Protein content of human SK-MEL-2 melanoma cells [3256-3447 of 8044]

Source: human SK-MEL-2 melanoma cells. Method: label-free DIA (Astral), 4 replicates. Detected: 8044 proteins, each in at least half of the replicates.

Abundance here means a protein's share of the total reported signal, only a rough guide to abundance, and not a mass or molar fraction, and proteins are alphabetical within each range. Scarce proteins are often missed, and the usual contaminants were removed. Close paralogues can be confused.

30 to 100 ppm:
gene,protein_name
ACBD5,Acyl-CoA-binding domain-containing protein 5
ACTR1B,Beta-centractin
ADAM10,Disintegrin and metalloproteinase domain-containing protein 10
ALG3,"Dol-P-Man:Man(5)GlcNAc(2)-PP-Dol alpha-1,3-mannosyltransferase"
ANAPC1,Anaphase-promoting complex subunit 1
AP1S1,AP-1 complex subunit sigma-1A
ARHGAP12,Rho GTPase-activating protein 12
ARHGEF7,Rho guanine nucleotide exchange factor 7
ATP6V1F,V-type proton ATPase subunit F
BCAS2,Pre-mRNA-splicing factor SPF27
CC2D1B,Coiled-coil and C2 domain-containing protein 1B
CD320,CD320 antigen
CDC16,Cell division cycle protein 16 homolog
CEACAM1,Cell adhesion molecule CEACAM1
CEP131,Centrosomal protein of 131 kDa
CERS4,Ceramide synthase 4
CPPED1,Serine/threonine-protein phosphatase CPPED1
CPT2,"Carnitine O-palmitoyltransferase 2, mitochondrial"
CRYBG1,Beta/gamma crystallin domain-containing protein 1
CYBRD1,Plasma membrane ascorbate-dependent reductase CYBRD1
CYTH3,Cytohesin-3
DBT,"Lipoamide acyltransferase component of branched-chain alpha-keto acid dehydrogenase complex, mitochondrial"
DCAF1,DDB1- and CUL4-associated factor 1
FANCD2,Fanconi anemia group D2 protein
FBXO7,F-box only protein 7
FER,Tyrosine-protein kinase Fer
GNAI1,Guanine nucleotide-binding protein G(i) subunit alpha-1
GPATCH8,G patch domain-containing protein 8
GPKOW,G-patch domain and KOW motifs-containing protein
GPX1,Glutathione peroxidase 1
GSTT2/GSTT2B,Glutathione S-transferase theta-2
HERC5,E3 ISG15--protein ligase HERC5
HLA-G,"HLA class I histocompatibility antigen, alpha chain G"
HSP90AA4P,Putative heat shock protein HSP 90-alpha A4
KIF4A,Chromosome-associated kinesin KIF4A
KIFC1,Kinesin-like protein KIFC1
KIN,DNA/RNA-binding protein KIN17
LPCAT2,Lysophosphatidylcholine acyltransferase 2
LPP,Lipoma-preferred partner
MAP2K4,Dual specificity mitogen-activated protein kinase kinase 4
MARS2,"Methionine--tRNA ligase, mitochondrial"
MEPCE,7SK snRNA methylphosphate capping enzyme
MPDZ,Multiple PDZ domain protein
MPP1,55 kDa erythrocyte membrane protein
MRPL54,Large ribosomal subunit protein mL54
NCAPD3,Condensin-2 complex subunit D3
NDRG1,Protein NDRG1
NDUFA3,NADH dehydrogenase [ubiquinone] 1 alpha subcomplex subunit 3
NDUFB9,NADH dehydrogenase [ubiquinone] 1 beta subcomplex subunit 9
NFU1,"NFU1 iron-sulfur cluster scaffold homolog, mitochondrial"
NUMB,Protein numb homolog
OGFOD2,2-oxoglutarate and iron-dependent oxygenase domain-containing protein 2
PHF14,PHD finger protein 14
PICALM,Phosphatidylinositol-binding clathrin assembly protein
PIH1D1,PIH1 domain-containing protein 1
PLBD1,Phospholipase B-like 1
PLD3,5'-3' exonuclease PLD3
PNKP,Bifunctional polynucleotide phosphatase/kinase
POLA1,DNA polymerase alpha catalytic subunit
PTPN12,Tyrosine-protein phosphatase non-receptor type 12
RAB29,Ras-related protein Rab-7L1
SENP3,Sentrin-specific protease 3
SIL1,Nucleotide exchange factor SIL1
SLC27A4,Long-chain fatty acid transport protein 4
SMAD4,Mothers against decapentaplegic homolog 4
SMURF1,E3 ubiquitin-protein ligase SMURF1
SRC,Proto-oncogene tyrosine-protein kinase Src
TAB1,TGF-beta-activated kinase 1 and MAP3K7-binding protein 1
TPD52L1,Tumor protein D53
TUBGCP2,Gamma-tubulin complex component 2
USP34,Ubiquitin carboxyl-terminal hydrolase 34
WIPF1,WAS/WASL-interacting protein family member 1
ZNRD2,Protein ZNRD2

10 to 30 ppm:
gene,description
ABHD12,Lysophosphatidylserine lipase ABHD12
AFF4,AF4/FMR2 family member 4
AHCYL2,Adenosylhomocysteinase 3
ASCC3,Activating signal cointegrator 1 complex subunit 3
ASF1A,Histone chaperone ASF1A
ATAD1,Outer mitochondrial transmembrane helix translocase
ATG12,Ubiquitin-like protein ATG12
ATG16L1,Autophagy-related protein 16-1
BCS1L,Mitochondrial chaperone BCS1
BOD1L1,Biorientation of chromosomes in cell division protein 1-like 1
C1D,Nuclear nucleic acid-binding protein C1D
C1orf174,UPF0688 protein C1orf174
CCNA2,Cyclin-A2
CDC123,Translation initiation factor eIF2 assembly protein
CDC20,Cell division cycle protein 20 homolog
CDC42BPB,Serine/threonine-protein kinase MRCK beta
CHM,Rab proteins geranylgeranyltransferase component A 1
COG4,Conserved oligomeric Golgi complex subunit 4
COMMD2,COMM domain-containing protein 2
CORO7,Coronin-7
CRYL1,Lambda-crystallin homolog
CTDP1,RNA polymerase II subunit A C-terminal domain phosphatase
DCAF11,DDB1- and CUL4-associated factor 11
DDI2,Protein DDI1 homolog 2
DES,Desmin
DHX8,ATP-dependent RNA helicase DHX8
DNAAF10,Dynein axonemal assembly factor 10
ELOVL1,Very long chain fatty acid elongase 1
ELP3,Elongator complex protein 3
ENPP4,Bis(5'-adenosyl)-triphosphatase ENPP4
ENSA,Alpha-endosulfine
EXOC3,Exocyst complex component 3
FAM120B,Constitutive coactivator of peroxisome proliferator-activated receptor gamma
FAM136A,Protein FAM136A
FECH,"Ferrochelatase, mitochondrial"
FNBP1L,Formin-binding protein 1-like
GCDH,"Glutaryl-CoA dehydrogenase, mitochondrial"
GINS4,DNA replication complex GINS protein SLD5
GLB1,Beta-galactosidase
GOSR1,Golgi SNAP receptor complex member 1
GRK2,Beta-adrenergic receptor kinase 1
GRPEL2,"GrpE protein homolog 2, mitochondrial"
GTF2H3,General transcription factor IIH subunit 3
HEATR3,HEAT repeat-containing protein 3
HIKESHI,Protein Hikeshi
HIP1R,Huntingtin-interacting protein 1-related protein
HNMT,Histamine N-methyltransferase
IRF2,Interferon regulatory factor 2
IRF2BPL,Probable E3 ubiquitin-protein ligase IRF2BPL
ITPK1,Inositol-tetrakisphosphate 1-kinase
ITSN2,Intersectin-2
KCNAB2,Voltage-gated potassium channel subunit beta-2
KIF22,Kinesin-like protein KIF22
KLF16,Krueppel-like factor 16
LACTB,"Serine beta-lactamase-like protein LACTB, mitochondrial"
LRRC41,Leucine-rich repeat-containing protein 41
LTN1,E3 ubiquitin-protein ligase listerin
MAN2B1,Lysosomal alpha-mannosidase
MAPRE2,Microtubule-associated protein RP/EB family member 2
MECR,"Enoyl-[acyl-carrier-protein] reductase, mitochondrial"
MLYCD,"Malonyl-CoA decarboxylase, mitochondrial"
MSMO1,Methylsterol monooxygenase 1
MT-ND4,NADH-ubiquinone oxidoreductase chain 4
MTIF2,"Translation initiation factor IF-2, mitochondrial"
NFKB2,Nuclear factor NF-kappa-B p100 subunit
NGFR,Tumor necrosis factor receptor superfamily member 16
NIT1,Deaminated glutathione amidase
NUF2,Kinetochore protein Nuf2
OCIAD2,OCIA domain-containing protein 2
ORC4,Origin recognition complex subunit 4
OTUD7B,OTU domain-containing protein 7B
PAK4,Serine/threonine-protein kinase PAK 4
PARP4,Protein mono-ADP-ribosyltransferase PARP4
PATL1,Protein PAT1 homolog 1
PAXX,Protein PAXX
PLOD2,"Procollagen-lysine,2-oxoglutarate 5-dioxygenase 2"
PLS1,Plastin-1
POGLUT3,Protein O-glucosyltransferase 3
POLD2,DNA polymerase delta subunit 2
POLE4,DNA polymerase epsilon subunit 4
PRELID1,"PRELI domain-containing protein 1, mitochondrial"
PRKAA1,5'-AMP-activated protein kinase catalytic subunit alpha-1
PRXL2B,Prostamide/prostaglandin F synthase
PSMG3,Proteasome assembly chaperone 3
PTDSS1,Phosphatidylserine synthase 1
RABAC1,Prenylated Rab acceptor protein 1
RANBP10,Ran-binding protein 10
RASAL2,Ras GTPase-activating protein nGAP
RBM41,RNA-binding protein 41
RBM42,RNA-binding protein 42
RFK,Riboflavin kinase
RMC1,Regulator of MON1-CCZ1 complex
RNF14,E3 ubiquitin-protein ligase RNF14
RWDD1,RWD domain-containing protein 1
SCFD2,Sec1 family domain-containing protein 2
SDF4,45 kDa calcium-binding protein
SLBP,Histone RNA hairpin-binding protein
SPAG7,Sperm-associated antigen 7
SPTLC2,Serine palmitoyltransferase 2
STAM2,Signal transducing adapter molecule 2
TBC1D9B,TBC1 domain family member 9B
THOC5,THO complex subunit 5
TMEM248,Transmembrane protein 248
TTC27,Tetratricopeptide repeat protein 27
UBA7,Ubiquitin-like modifier-activating enzyme 7
UBE2Q1,Ubiquitin-conjugating enzyme E2 Q1
UBE4A,Ubiquitin conjugation factor E4 A
UBE4B,Ubiquitin conjugation factor E4 B
UBIAD1,UbiA prenyltransferase domain-containing protein 1
USE1,Vesicle transport protein USE1
UTP11,Probable U3 small nucleolar RNA-associated protein 11
VANGL1,Vang-like protein 1
WASH4P/WASHC1/WASH6P/…,Putative WAS protein family homolog 4
WASHC3,WASH complex subunit 3
YIF1A,Protein YIF1A
ZC3HC1,Zinc finger C3HC-type protein 1
ZFC3H1,Zinc finger C3H1 domain-containing protein
ZMYND8,MYND-type zinc finger-containing chromatin reader ZMYND8
ZNF114,Zinc finger protein 114